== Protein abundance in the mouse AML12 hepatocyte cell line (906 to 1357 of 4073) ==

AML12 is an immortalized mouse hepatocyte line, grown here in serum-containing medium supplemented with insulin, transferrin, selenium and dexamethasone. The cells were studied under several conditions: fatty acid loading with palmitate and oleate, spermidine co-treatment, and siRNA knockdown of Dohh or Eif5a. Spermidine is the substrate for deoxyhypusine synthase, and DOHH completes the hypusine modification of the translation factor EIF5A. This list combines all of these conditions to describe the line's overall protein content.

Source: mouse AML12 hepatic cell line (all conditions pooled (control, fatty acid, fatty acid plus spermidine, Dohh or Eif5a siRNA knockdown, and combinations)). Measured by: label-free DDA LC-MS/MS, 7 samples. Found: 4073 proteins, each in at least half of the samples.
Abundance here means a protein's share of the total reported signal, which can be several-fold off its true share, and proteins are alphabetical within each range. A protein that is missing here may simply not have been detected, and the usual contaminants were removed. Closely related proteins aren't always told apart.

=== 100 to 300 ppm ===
ATP-binding cassette sub-family C member 3 (Abcc3) [B2RX12]; ATP-binding cassette sub-family F member 1 (Abcf1) [Q6P542]; ATP-binding cassette sub-family F member 2 (Abcf2) [Q99LE6]; Protein ABHD14B (Abhd14b) [E9QN99]; Actin-binding LIM protein 1 (Ablim1) [E9Q9C1]; Acetyl-CoA carboxylase 1 (Acaca) [Q5SWU9]; Isobutyryl-CoA dehydrogenase, mitochondrial (Acad8) [A0A0R4J0P1]; Complex I assembly factor ACAD9, mitochondrial (Acad9) [Q8JZN5]; MKIAA0670 protein (Acin1) [Q80TU6]; AMP-binding domain-containing protein (Acsl5) [Q3UC67]; Alpha-centractin (Actr1a) [P61164]; Acireductone dioxygenase (Adi1) [Q99JT9]; Arf-GAP domain and FG repeat-containing protein 1 (Agfg1) [A0A087WR52]; S-adenosylhomocysteine hydrolase-like protein 1 (Ahcyl1) [Q80SW1]; AHNAK nucleoprotein 2 (Ahnak2) [F7DBB3]; AH receptor-interacting protein (Aip) [O08915]; Aldo-keto reductase family 1, member C19 (Akr1c19) [G3X9Y6]; Aldehyde dehydrogenase (Aldh3a2) [B1ATI0]; Alpha-aminoadipic semialdehyde dehydrogenase (Aldh7a1) [Q9DBF1]; Anoctamin (Ano6) [A0A2I3BPX3]; Acidic leucine-rich nuclear phosphoprotein 32 family member E (Anp32e) [P97822]; AP-2 complex subunit alpha-1 (Ap2a1) [P17426]; Acylamino-acid-releasing enzyme (Apeh) [Q8R146]; Methylthioribulose-1-phosphate dehydratase (Apip) [Q9WVQ5]; ADP-ribosylation factor 4 (Arf4) [P61750]; ADP-ribosylation factor 6 (Arf6) [P62331].
Actin-related protein 2/3 complex subunit 1A (Arpc1a) [Q9R0Q6]; Outer mitochondrial transmembrane helix translocase (Atad1) [Q9D5T0]; Ubiquitin-like modifier-activating enzyme ATG7 (Atg7) [A0A0A0MQN4]; Sodium/potassium-transporting ATPase subunit beta-3 (Atp1b3) [P97370]; ATPase inhibitor, mitochondrial (Atp5if1) [O35143]; ATP synthase subunit (Atp5l) [Q9CQY3]; ATP synthase F(0) complex subunit f, mitochondrial (Atp5mf) [P56135]; ATP synthase peripheral stalk subunit F6, mitochondrial (Atp5pf) [P97450]; V-type proton ATPase subunit d 1 (Atp6v0d1) [P51863]; V-type proton ATPase subunit E 1 (Atp6v1e1) [P50518]; Large proline-rich protein BAG6 (Bag6) [Q9Z1R2]; Tyrosine-protein kinase BAZ1B (Baz1b) [Q9Z277]; Bcl-2-associated transcription factor 1 (Bclaf1) [Q8K019]; Protein bicaudal C homolog 1 (Bicc1) [Q99MQ1]; BH3-interacting domain death agonist (Bid) [P70444]; Bleomycin hydrolase (Blmh) [Q8R016]; Biliverdin reductase A (Blvra) [Q9CY64]; BolA-like protein 2 (Bola2) [Q8BGS2]; AB hydrolase-1 domain-containing protein (Bphl) [Q3TDN8]; Basigin (Bsg) [P18572]; Calumenin (Calu) [Q3TUF3]; CSD domain-containing protein (Carhsp1) [Q3UD53]; Caspase-8 (Casp8) [A0A087WQT6]; Caveolin-1 (Cav1) [P49817]; Carbonyl reductase 1 (Cbr1) [B2RXY7]; PAT complex subunit CCDC47 (Ccdc47) [Q9D024].
Monocyte differentiation antigen CD14 (Cd14) [Q3U6A3]; CD9 antigen (Cd9) [P40240]; Cdc42 effector protein 1 (Cdc42ep1) [Q91W92]; Cyclin-dependent kinase 1 (Cdk1) [P11440]; Protein CDV3 (Cdv3) [Q4VAA2]; CUGBP Elav-like family member 1 (Celf1) [A0A0R4J0T5]; Centromere protein V (Cenpv) [Q9CXS4]; ADF-H domain-containing protein (Cfl2) [Q3UHW9]; Charged multivesicular body protein 4b (Chmp4b) [Q9D8B3]; Anamorsin (Ciapin1) [Q8WTY4]; Clathrin interactor 1 (Clint1) [Q5SUH6]; ATP-dependent Clp protease proteolytic subunit, mitochondrial (Clpp) [O88696]; Clathrin light chain (Cltb) [Q3TJ95]; Clustered mitochondria protein homolog (Cluh) [A0A0R4J140]; Calponin (Cnn2) [Q543F3]; Calponin-3 (Cnn3) [Q9DAW9]; Bifunctional coenzyme A synthase (Coasy) [Q9DBL7]; Procollagen galactosyltransferase 1 (Colgalt1) [Q8K297]; Catechol O-methyltransferase (Comt) [O88587]; Coatomer subunit epsilon (Cope) [O89079]; COP9 signalosome complex subunit 4 (Cops4) [Q14AI7]; COP9 signalosome complex subunit 5 (Cops5) [O35864]; COP9 signalosome complex subunit 6 (Cops6) [Q3UIT2]; Coatomer subunit zeta (Copz1) [Q542M2]; Cytochrome c oxidase polypeptide Vb (Cox5b-ps) [Q9D881]; Cytochrome c oxidase subunit 7A2, mitochondrial (Cox7a2) [P48771].
Ceruloplasmin (Cp) [E9PZD8]; Copine-1 (Cpne1) [Q8C166]; Cysteine-rich protein 2 (Crip2) [Q9DCT8]; Casein kinase II subunit alpha (Csnk2a1) [Q60737]; Casein kinase II subunit beta (Csnk2b) [N0E4C0]; BetaCstF-64 variant 3 (Cstf2) [B3V097]; Carboxypeptidase (Ctsa) [G3X8T3]; Dipeptidyl peptidase 1 (Ctsc) [P97821]; Coxsackievirus and adenovirus receptor homolog (Cxadr) [P97792]; Cytochrome c1, heme protein, mitochondrial (Cyc1) [Q9D0M3]; CYFIP-related Rac1 interactor B (Cyrib) [Q921M7]; DAZ-associated protein 1 (Dazap1) [Q3UGB5]; Drebrin-like protein (Dbnl) [Q62418]; m7GpppX diphosphatase (Dcps) [Q9DAR7]; 2,4-dienoyl-CoA reductase [(3E)-enoyl-CoA-producing], mitochondrial (Decr1) [Q9CQ62]; Protein DEK (Dek) [Q7TNV0]; D-glutamate cyclase, mitochondrial (Dglucy) [E9QMK9]; Dihydrofolate reductase (Dhfr) [P00375]; Dehydrogenase/reductase SDR family member 1 (Dhrs1) [Q99L04]; Dehydrogenase/reductase SDR family member 4 (Dhrs4) [Q99LB2]; Exosome complex exonuclease RRP44 (Dis3) [Q9CSH3]; PUA domain-containing protein (Dkc1) [Q3TI79]; Disks large homolog 1 (Dlg1) [Q811D0]; Dihydrolipoyllysine-residue succinyltransferase component of 2-oxoglutarate dehydrogenase complex, mitochondrial (Dlst) [Q9D2G2]; DnaJ heat shock protein family (Hsp40) member C13 (Dnajc13) [D4AFX7]; Dynamin-1-like protein (Dnm1l) [Q8K1M6].
Dihydropyrimidinase-related protein 3 (Dpysl3) [E9PWE8]; Developmentally-regulated GTP-binding protein 1 (Drg1) [P32233]; Thymidylate kinase (Dtymk) [P97930]; Cytoplasmic dynein 1 intermediate chain 2 (Dync1i2) [Q3TPJ8]; 3-beta-hydroxysteroid-Delta(8),Delta(7)-isomerase (Ebp) [P70245]; Enhancer of mRNA-decapping protein 4 (Edc4) [G5E896]; EH-domain containing 4 (Ehd4) [Q1MWP9]; Eukaryotic translation initiation factor 1 (Eif1) [P48024]; Eukaryotic translation initiation factor 2A (Eif2a) [Q8BJW6]; Eukaryotic translation initiation factor 3 subunit G (Eif3g) [Q9Z1D1]; Eukaryotic translation initiation factor 3 subunit J-B (Eif3j2) [Q66JS6]; Eukaryotic translation initiation factor 3 subunit M (Eif3m) [Q99JX4]; Uncharacterized protein (Eif4e) [Q3TK95]; Elongin-B (Elob) [P62869]; Elongin-C (Eloc) [A0A087WNT1]; Echinoderm microtubule-associated protein-like 2 (Eml2) [Q7TNG5]; AB hydrolase-1 domain-containing protein (Ephx2) [Q3UQ71]; MKIAA1181 protein (Ergic1) [Q69ZP5]; Endoplasmic reticulum metallopeptidase 1 (Ermp1) [Q3UVK0]; Endoplasmic reticulum resident protein 44 (Erp44) [Q9D1Q6]; Persulfide dioxygenase ETHE1, mitochondrial (Ethe1) [Q9DCM0]; RNA-binding protein EWS (Ewsr1) [Q5SUS9]; Exocyst complex component Sec8 (Exoc4) [Q69ZD1]; Fumarylacetoacetase (Fah) [P35505]; Fatty acyl-CoA reductase 1 (Far1) [Q922J9]; F-box only protein 22 (Fbxo22) [Q78JE5].
Fdps protein (Fdps) [Q4FJN9]; Uncharacterized protein (Fermt2) [Q3TLE2]; Peptidyl-prolyl cis-trans isomerase FKBP3 (Fkbp3) [Q62446]; Protein flightless-1 homolog (Flii) [Q9JJ28]; RNA-binding protein FXR1 (Fxr1) [Q61584]; Uncharacterized protein (G3bp2) [Q3U6B1]; Glucose-6-phosphate 1-dehydrogenase (G6pdx) [Q790Y8]; H/ACA ribonucleoprotein complex subunit (Gar1) [Q3TKG5]; Rab GDP dissociation inhibitor alpha (Gdi1) [P50396]; PDZ domain-containing protein GIPC1 (Gipc1) [Q9Z0G0]; Glutaredoxin-1 (Glrx) [Q9QUH0]; Glutaminase kidney isoform, mitochondrial (Gls) [D3Z7P3]; GLTP domain-containing protein (Gltp) [Q3U011]; Ganglioside GM2 activator (Gm2a) [Q60648]; Predicted gene 7324 (Gm7324) [A0A2I3BRL8]; Glia maturation factor (Gmfb) [A7VJ98]; Guanine nucleotide-binding protein G(i) subunit alpha-3 (Gnai3) [Q9DC51]; Guanine nucleotide-binding protein G(s) subunit alpha isoforms XLas (Gnas) [Q6R0H7]; Beta1 subnuit of GTP-binding protein (Gnb1) [Q3TQ70]; Guanine nucleotide-binding protein subunit gamma (Gng12) [A0A0N4SW28]; Guanine nucleotide-binding protein G(I)/G(S)/G(O) subunit gamma-5 (Gng5) [Q80SZ7]; Glucosamine-6-phosphate deaminase 1 (Gnpda1) [O88958]; Glucosamine 6-phosphate N-acetyltransferase (Gnpnat1) [Q9JK38]; N-acetylglucosamine-6-sulfatase (Gns) [Q8BFR4]; COP9 signalosome complex subunit 1 (Gps1) [G3UXW9]; Uncharacterized protein (Grb2) [Q3U1Q4].
Glutathione S-transferase A1 (Gsta1) [P13745]; Glutathione S-transferase theta-1 (Gstt1) [Q64471]; HEAT repeat-containing protein 1 (Heatr1) [G3X9B1]; 3-hydroxyisobutyrate dehydrogenase, mitochondrial (Hibadh) [Q99L13]; Heterogeneous nuclear ribonucleoprotein D-like (Hnrnpdl) [Q9Z130]; Heterogeneous nuclear ribonucleoprotein K (Hnrnpk) [Q5FWJ5]; Heterogeneous nuclear ribonucleoprotein Q (Hnrnpr) [Q3U8W9]; Hippocalcin-like protein 1 (Hpcal1) [P62748]; Heat shock 27 kDa protein (Hspb1) [Q545F4]; Isocitrate dehydrogenase (Idh3g) [Q3TGZ3]; Scaffold protein ILK (Ilk) [O55222]; Importin-4 (Ipo4) [Q8VI75]; Inositol-3-phosphate synthase 1 (Isyna1) [Q9JHU9]; Integrin alpha-2 (Itga2) [Q62469]; Influenza virus NS1A-binding protein homolog (Ivns1abp) [Q920Q8]; Jupiter microtubule associated homolog 1 (Jpt1) [P97825]; Uncharacterized protein (Jpt2) [Q3U7P4]; KH domain-containing, RNA-binding, signal transduction-associated protein 1 (Khdrbs1) [Q60749]; Importin subunit alpha-4 (Kpna3) [O35344]; Importin subunit alpha-3 (Kpna4) [A0A0B4J1E7]; Delta(14)-sterol reductase LBR (Lbr) [Q3U9G9]; LIM domain and actin-binding protein 1 (Lima1) [Q9ERG0]; LIM and senescent cell antigen-like-containing domain protein (Lims1) [E9QP62]; Protein lin-7 homolog C (Lin7c) [O88952]; LLGL scribble cell polarity complex component 2 (Llgl2) [Q3TJ91]; Protein ERGIC-53 (Lman1) [Q9D0F3].
Vesicular integral-membrane protein VIP36 (Lman2) [Q9DBH5]; Lamin-B2 (Lmnb2) [A0A0R4J0Q5]; U6 snRNA-associated Sm-like protein LSm4 (Lsm4) [Q9CY46]; U6 snRNA-associated Sm-like protein LSm8 (Lsm8) [Q6ZWM4]; Latent-transforming growth factor beta-binding protein 3 (Ltbp3) [Q61810]; Mesencephalic astrocyte-derived neurotrophic factor (Manf) [Q9CXI5]; Mitogen activated protein kinase kinase 1 (Map2k1) [Q3TMJ8]; Mitogen-activated protein kinase 1 (Mapk1) [P63085]; Non-specific serine/threonine protein kinase (Mark2) [E9QMP6]; Methylcrotonoyl-CoA carboxylase beta chain, mitochondrial (Mccc2) [Q3ULD5]; Calcium uniporter protein, mitochondrial (Mcu) [Q3UMR5]; NAD-dependent malic enzyme, mitochondrial (Me2) [Q99KE1]; Protein MEMO1 (Memo1) [Q91VH6]; Methionine aminopeptidase 1 (Metap1) [Q8BP48]; MKIAA0617 protein (mKIAA0617) [Q6ZQ84]; Uncharacterized protein (Mogs) [Q3U026]; 3-mercaptopyruvate sulfurtransferase (Mpst) [Q99J99]; Methylthioribose-1-phosphate isomerase (Mri1) [Q9CQT1]; Large ribosomal subunit protein bL12m (Mrpl12) [Q9DB15]; Metastasis-associated protein MTA2 (Mta2) [Q9R190]; Protein LYRIC (Mtdh) [Q80WJ7]; Exosome RNA helicase MTR4 (Mtrex) [Q9CZU3]; Myosin regulatory light chain 12B (Myl12b) [Q3THE2]; Unconventional myosin-Ie (Myo1e) [E9Q634]; NEDD8-activating enzyme E1 regulatory subunit (Nae1) [Q3UK27]; Naglu (Naglu) [O54752].
N-acetylneuraminate-9-phosphate synthase (Nans) [Q99J77]; Nucleosome assembly protein 1-like 1 (Nap1l1) [P28656]; Uncharacterized protein (Nap1l4) [Q8C1W9]; Nuclear autoantigenic sperm protein (Nasp) [B1AU75]; RNA cytidine acetyltransferase (Nat10) [Q8K224]; NAD(P)H-hydrate epimerase (Naxe) [Q8K4Z3]; Nuclear cap-binding protein subunit 1 (Ncbp1) [Q3UYV9]; Nck-associated protein 1 (Nckap1) [A2AS98]; Nicastrin (Ncstn) [Q6ZQF2]; N-myc downstream-regulated gene 1 protein (Ndrg1) [B7ZWC0]; Complex I-19kD (Ndufa8) [A0A1S6GWI0]; NADH dehydrogenase [ubiquinone] 1 alpha subcomplex subunit 9, mitochondrial (Ndufa9) [Q9DC69]; Acyl carrier protein (Ndufab1) [Q3TJG2]; NADH dehydrogenase [ubiquinone] iron-sulfur protein 2, mitochondrial (Ndufs2) [Q91WD5]; Nuclear factor NF-kappa-B p105 subunit (Nfkb1) [P25799]; Deaminated glutathione amidase (Nit1) [Q8VDK1]; Glycylpeptide N-tetradecanoyltransferase 1 (Nmt1) [O70310]; Uncharacterized protein (Nono) [Q3TF40]; Epididymal secretory protein E1 (Npc2) [Q3U3C2]; CYTOSOL_AP domain-containing protein (Npepl1) [Q3UD03]; Nucleoplasmin-3 (Npm3) [Q9CPP0]; Flavodoxin_2 domain-containing protein (Nqo2) [Q9CVF5]; Cytosolic purine 5'-nucleotidase (Nt5c2) [E9Q9M1]; Nuclear ubiquitous casein and cyclin-dependent kinase substrate 1 (Nucks1) [Q80XU3]; ADP-sugar pyrophosphatase (Nudt5) [Q9JKX6]; Nuclear pore complex protein Nup133 (Nup133) [Q8R0G9].
MKIAA0791 protein (Nup155) [Q6ZQ45]; Nsp1_C domain-containing protein (Nup62) [Q3TFE2]; Nuclear pore complex protein Nup96 (Nup98) [A0A1B0GSX7]; Nuclear RNA export factor 1 (Nxf1) [Q99JX7]; Ogdhl protein (Ogdhl) [B2RXT3]; UDP-N-acetylglucosamine--peptide N-acetylglucosaminyltransferase 110 kDa subunit (Ogt) [Q8CGY8]; Oxysterol-binding protein 1 (Osbp) [Q3B7Z2]; Osteoclast-stimulating factor 1 (Ostf1) [Q62422]; Succinyl-CoA:3-ketoacid-coenzyme A transferase (Oxct1) [Q3U9P7]; Serine/threonine-protein kinase OSR1 (Oxsr1) [Q6P9R2]; Polyadenylate-binding protein 2 (Pabpn1) [G3UY42]; Protein-arginine deiminase type-2 (Padi2) [Q08642]; Platelet-activating factor acetylhydrolase IB subunit alpha2 (Pafah1b2) [Q61206]; Alpha-parvin (Parva) [Q9EPC1]; PRKC apoptosis WT1 regulator protein (Pawr) [Q925B0]; Pterin-4-alpha-carbinolamine dehydratase (Pcbd1) [P61458]; Propanoyl-CoA:carbon dioxide ligase subunit alpha (Pcca) [Q3UGC8]; Propionyl Coenzyme A carboxylase, beta polypeptide (Pccb) [Q7TMF4]; PEST proteolytic signal-containing nuclear protein (Pcnp) [Q6P8I4]; Prenylcys_lyase domain-containing protein (Pcyox1) [Q3TVT6]; PDGFA associated protein 1 (Pdap1) [B2RTB0]; Protein RRP5 homolog (Pdcd11) [Q6NS46]; Programmed cell death 5 (Pdcd5) [Q564F6]; Programmed cell death protein 6 (Pdcd6) [P12815]; Sister chromatid cohesion protein PDS5 homolog B (Pds5b) [F8WHU5]; Pyridoxal kinase (Pdxk) [Q8K183].
Pescadillo homolog (Pes1) [Q9EQ61]; Uncharacterized protein (Pfdn5) [Q6ZWY7]; Phosphoacetylglucosamine mutase (Pgm3) [Q3TFH8]; 14 kDa phosphohistidine phosphatase (Phpt1) [Q9DAK9]; MKIAA4114 protein (Picalm) [Q570Z8]; Phosphatidylinositol-4-phosphate 3-kinase (Pik3c2a) [F8VPL2]; Phospholipase A-2-activating protein (Plaa) [P27612]; Putative phospholipase B-like 2 (Plbd2) [Q3TCN2]; 1-phosphatidylinositol 4,5-bisphosphate phosphodiesterase beta-3 (Plcb3) [P51432]; DNA-directed RNA polymerase II subunit RPB2 (Polr2b) [Q8CFI7]; NADPH--cytochrome P450 reductase (Por) [P37040]; Inorganic pyrophosphatase 2, mitochondrial (Ppa2) [Q91VM9]; Liprin-alpha 1 (Ppfia1) [B8QI33]; Uncharacterized protein (Ppfibp1) [Q3U417]; Peptidyl-prolyl cis-trans isomerase (Ppil1) [B9EJX8]; Protein phosphatase 1G (Ppm1g) [Q61074]; Serine/threonine-protein phosphatase PP1-alpha catalytic subunit (Ppp1ca) [P62137]; Serine/threonine-protein phosphatase PP1-beta catalytic subunit (Ppp1cb) [P62141]; Serine/threonine-protein phosphatase 6 regulatory subunit 3 (Ppp6r3) [G5E8R4]; 5'-AMP-activated protein kinase catalytic subunit alpha-1 (Prkaa1) [Q5EG47]; Protein arginine N-methyltransferase 5 (Prmt5) [Q8CIG8]; Pre-mRNA-processing factor 40 homolog A (Prpf40a) [A0A6Q6PUT5]; Pre-mRNA-processing factor 6 (Prpf6) [Q91YR7]; Ribose-phosphate diphosphokinase (Prps1l3) [G3UXL2]; Protein PRRC2C (Prrc2c) [Q3TLH4]; Exopolyphosphatase PRUNE1 (Prune1) [Q8BIW1].
PC4 and SFRS1-interacting protein (Psip1) [Q99JF8]; Proteasome subunit beta type-7 (Psmb7) [P70195]; 26S proteasome non-ATPase regulatory subunit 14 (Psmd14) [O35593]; 26S proteasome non-ATPase regulatory subunit 8 (Psmd8) [Q9CX56]; Serine/threonine-protein phosphatase 2A activator (Ptpa) [P58389]; Tyrosine-protein phosphatase non-receptor type 11 (Ptpn11) [P35235]; Tyrosine-protein phosphatase non-receptor type 23 (Ptpn23) [Q6PB44]; Paxillin (Pxn) [A0A1D5RMM8]; Ester hydrolase C11orf54 homolog (Q91V76); Ras-related protein Rab-18 (Rab18) [P35293]; RAB1A, member RAS oncogene family (Rab1a) [Q5SW88]; Ras-related protein Rab-2A (Rab2a) [P53994]; Ras-related protein Rab-5C (Rab5c) [P35278]; Ras-related protein Rab-6A (Rab6a) [Q0PD54]; UV excision repair protein RAD23 homolog B (Rad23b) [P54728]; RNA-binding protein 47 (Rbm47) [Q91WT8]; RNA-binding protein 8A (Rbm8a) [Q9CWZ3]; Transcription factor p65 (Rela) [Q04207]; Receptor-interacting serine/threonine-protein kinase 1 (Ripk1) [Q60855]; E3 ubiquitin-protein ligase RNF213 (Rnf213) [E9Q555]; mRNA cap guanine-N(7) methyltransferase (Rnmt) [Q9D0L8]; Aminopeptidase B (Rnpep) [Q8VCT3]; Rho-associated protein kinase 2 (Rock2) [P70336]; Large ribosomal subunit protein eL37 (Rpl37) [Q9D823]; Large ribosomal subunit protein uL18 (Rpl5) [P47962]; Small ribosomal subunit protein eS27 (Rps27) [Q6ZWU9].
RRP12-like protein (Rrp12) [Q6P5B0]; Uncharacterized protein (Rsl1d1) [Q3TGI9]; Phosphatidylinositol-3-phosphatase SAC1 (Sacm1l) [A0A5F8MPK9]; Scaffold attachment factor B1 (Safb) [S4R1M2]; U4/U6.U5 tri-snRNP-associated protein 1 (Sart1) [Q9Z315]; Spliceosome associated factor 3, U4/U6 recycling protein (Sart3) [Q9JLI8]; Sec1 family domain-containing protein 1 (Scfd1) [Q8BRF7]; Selenocysteine lyase (Scly) [Q9JLI6]; Sterol carrier protein 2 (Scp2) [P32020]; Protein transport protein SEC23 (Sec23b) [Q3TYS4]; SEC23-interacting protein (Sec23ip) [G3X928]; Septin-8 (Septin8) [B1AQZ0]; NK13 (Serpinb6b) [O08804]; SH3-domain GRB2-like 1 (Sh3gl1) [Q3TRJ7]; Shootin-1 (Shtn1) [Q8K2Q9]; Superkiller complex protein 8 (Skic8) [A0MNP4]; Solute carrier family 12 member 2 (Slc12a2) [E9QM38]; Tricarboxylate transport protein, mitochondrial (Slc25a1) [Q8JZU2]; Mitochondrial dicarboxylate carrier (Slc25a10) [Q9QZD8]; Uncharacterized protein (Slc25a11) [Q5SX53]; Electrogenic aspartate/glutamate antiporter SLC25A13, mitochondrial (Slc25a13) [Q9QXX4]; SWI/SNF complex subunit SMARCC1 (Smarcc1) [P97496]; SWI/SNF complex subunit SMARCC2 (Smarcc2) [Q6PDG5]; Structural maintenance of chromosomes flexible hinge domain-containing protein 1 (Smchd1) [Q6P5D8]; WD40 repeat-containing protein SMU1 (Smu1) [Q3UKJ7]; U5 small nuclear ribonucleoprotein 40 kDa protein (Snrnp40) [Q6PE01].
U1 small nuclear ribonucleoprotein A (Snrpa) [Q62189]; Small nuclear ribonucleoprotein E (Snrpe) [P62305]; SNW domain-containing protein 1 (Snw1) [A0A0B4J1E2]; Sorting nexin-1 (Snx1) [Q3TI63]; Sorting nexin-12 (Snx12) [Q3V2H3]; Sorting nexin-3 (Snx3) [O70492]; Sorting nexin (Snx5) [Q3TJN6]; Sorting nexin-6 (Snx6) [Q6P8X1]; Pyr_redox_2 domain-containing protein (Sqor) [Q3UDS4]; Spermidine synthase (Srm) [Q64674]; Signal recognition particle subunit SRP54 (Srp54) [P14576]; Signal recognition particle subunit SRP72 (Srp72) [F8VQC1]; Serine/arginine repetitive matrix protein 2 (Srrm2) [Q8BTI8]; RRM domain-containing protein (Srsf10) [Q3UYX6]; Serine/arginine-rich-splicing factor 5 (Srsf5) [Q9D8S5]; Signal sequence receptor subunit alpha (Ssr1) [Q3TV94]; Signal sequence receptor subunit delta (Ssr4) [Q9D8L3]; START domain containing 10 (Stard10) [Q0VG22]; Stomatin (Stom) [P54116]; Dolichyl-diphosphooligosaccharide--protein glycotransferase (Stt3a) [A0A1S6GWK0]; Syntaxin-7 (Stx7) [O70439]; Activated RNA polymerase II transcriptional coactivator p15 (Sub1) [P11031]; Sulfotransferase 1 family member D1 (Sult1d1) [Q3UZZ6]; Nesprin-1 (Syne1) [A0A1L1STC6]; Tubulin-specific chaperone D (Tbcd) [Q8BYA0]; Transferrin receptor protein 1 (Tfrc) [Q62351].
THO complex subunit 1 (Thoc1) [Q8R3N6]; THO complex subunit 2 (Thoc2) [B1AZI6]; Mitochondrial import inner membrane translocase subunit TIM50 (Timm50) [Q9D880]; Mitochondrial import inner membrane translocase subunit Tim8 A (Timm8a1) [Q9WVA2]; Transmembrane p24-trafficking protein 7 (Tmed7) [D3YZZ5]; GOLD domain-containing protein (Tmed9) [Q3TFU8]; Lamina-associated polypeptide 2, isoforms alpha/zeta (Tmpo) [Q61033]; Transportin 3 (Tnpo3) [Q6DI95]; Mitochondrial import receptor subunit TOM40 homolog (Tomm40) [Q9QYA2]; MKIAA0719 protein (Tomm70a) [Q80TT4]; Tumor protein D54 (Tpd52l2) [A2AUD5]; Transformer-2 protein homolog alpha (Tra2a) [E9QP00]; Uncharacterized protein (Trim25) [Q3U3X7]; Uncharacterized protein (Tsc22d1) [Q3UXU0]; Thiosulfate sulfurtransferase (Tst) [P52196]; U2 snRNP-associated SURP motif-containing protein (U2surp) [Q6NV83]; Ubiquitin-like modifier-activating enzyme 6 (Uba6) [Q8C7R4]; NEDD8-conjugating enzyme Ubc12 (Ube2m) [P61082]; MKIAA4216 protein (Ube3a) [Q5DTH1]; UBX domain-containing protein 1 (Ubxn1) [Q922Y1]; Ubiquitin carboxyl-terminal hydrolase isozyme L5 (Uchl5) [Q9WUP7]; UTP--glucose-1-phosphate uridylyltransferase (Ugp2) [Q91ZJ5]; OMPdecase (Umps) [Q3TVV7]; Vesicle-associated membrane protein-associated protein A (Vapa) [Q9WV55]; Vesicle-associated membrane protein, associated protein B and C (Vapb) [Q8BH80]; Prefoldin subunit 3 (Vbp1) [P61759].
Vascular cell adhesion protein 1 (Vcam1) [P29533]; Villin-like protein (Vill) [G5E8C6]; Vacuolar protein sorting-associated protein 28 homolog (Vps28) [Q9D1C8]; Tryptophan--tRNA ligase, cytoplasmic (Wars1) [Q3U6U7]; Ribosome biogenesis protein WDR12 (Wdr12) [Q4V9X1]; Exportin 5 (Xpo5) [A2RRJ4]; Exportin-7 (Xpo7) [A0A2I3BQV5]; X-ray repair cross-complementing protein 5 (Xrcc5) [P27641]; ATP-dependent DNA helicase 2 subunit 1 (Xrcc6) [A0A0R4J187]; 5'-3' exoribonuclease 2 (Xrn2) [Q9DBR1]; Tyrosine--tRNA ligase (Yars) [A2A7S7]; SCAN domain containing 3 (Zbed5) [B2RPU8].

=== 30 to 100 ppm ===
Env (A0A068EVR8); Acyl-Coenzyme A dehydrogenase, short/branched chain (Acadsb) [Q7TMY2]; Protein ELYS (Ahctf1) [Q8CJF7]; Aminoacyl tRNA synthase complex-interacting multifunctional protein 2 (Aimp2) [Q8R010]; AP-2 complex subunit sigma (Ap2s1) [P62743]; AP-3 complex subunit beta-1 (Ap3b1) [Q9Z1T1]; AP-3 complex subunit delta-1 (Ap3d1) [O54774]; Caldesmon 1 (Cald1) [Q8VCQ8]; Coiled-coil domain-containing protein 22 (Ccdc22) [Q9JIG7]; MKIAA4106 protein (Cul2) [Q571A2]; 28S ribosomal protein S29, mitochondrial (Dap3) [G3X9M0]; Electron transfer flavoprotein-ubiquinone oxidoreductase, mitochondrial (Etfdh) [Q921G7]; Glutamine amidotransferase-like class 1 domain-containing protein 3, mitochondrial (Gatd3) [Q9D172]; Hepatocyte growth factor-regulated tyrosine kinase substrate (Hgs) [Q3UMA3]; Hydroxymethylglutaryl-CoA synthase, mitochondrial (Hmgcs2) [P54869]; Insulin-like growth factor 2 mRNA-binding protein 3 (Igf2bp3) [Q9CPN8]; Inosine triphosphate pyrophosphatase (Itpa) [Q9D892]; Late endosomal/lysosomal adaptor and MAPK and MTOR activator 3 (Lamtor3) [Q3TX23].
Galectin-3-binding protein (Lgals3bp) [Q07797]; Acyl-protein thioesterase 1 (Lypla1) [P97823]; LRP chaperone MESD (Mesd) [Q9ERE7]; Malectin (Mlec) [Q6ZQI3]; MMS19 nucleotide excision repair protein homolog (Mms19) [Q9D071]; Unconventional myosin-Id (Myo1d) [Q5SYD0]; Serine/threonine-protein kinase Nek7 (Nek7) [Q9ES74]; Dynamin-like GTPase OPA1, mitochondrial (Opa1) [P58281]; Modulator of non-genomic activity of estrogen receptor (Pelp1) [A0A158SIT8]; Phosphopentomutase (Pgm2) [Q7TSV4]; Plasminogen receptor (KT) (Plgrkt) [Q9D3P8]; Mitochondrial-processing peptidase subunit alpha (Pmpca) [Q9DC61]; Pumilio homolog 3 (Pum3) [A0A0N4SUH4]; RAD21 homolog (S. pombe) (Rad21) [A1L366]; mRNA export factor (Rae1) [Q8C570]; Ran-binding protein 3 (Ranbp3) [A0A3B2WCL5]; RAS related protein 1b (Rap1b) [Q52L50]; RNA-binding protein 10 (Rbm10) [Q99KG3].
RNA-binding protein with serine-rich domain 1 (Rnps1) [Q62150]; Protein transport protein Sec61 subunit alpha isoform 1 (Sec61a1) [P61620]; MKIAA1252 protein (Sgpl1) [Q69ZN1]; Transcription activator BRG1 (Smarca4) [A0A0R4J170]; U1 small nuclear ribonucleoprotein C (Snrpc) [Q569X3]; Signal recognition particle subunit SRP68 (Srp68) [Q8BMA6]; Single-stranded DNA-binding protein, mitochondrial (Ssbp1) [Q8R2K3]; Voltage-gated monoatomic cation channel TMEM109 (Tmem109) [Q3UBX0]; Mitochondrial import receptor subunit TOM34 (Tomm34) [Q9CYG7]; Tumor susceptibility gene 101 protein (Tsg101) [Q61187]; Tubulin alpha-1A chain (Tuba1a) [P68369]; Cytochrome b-c1 complex subunit 6, mitochondrial (Uqcrh) [P99028]; Ubiquitin carboxyl-terminal hydrolase 7 (Usp7) [E9PXY8]; WD repeat domain containing 82 (Wdr82) [B2RXQ8].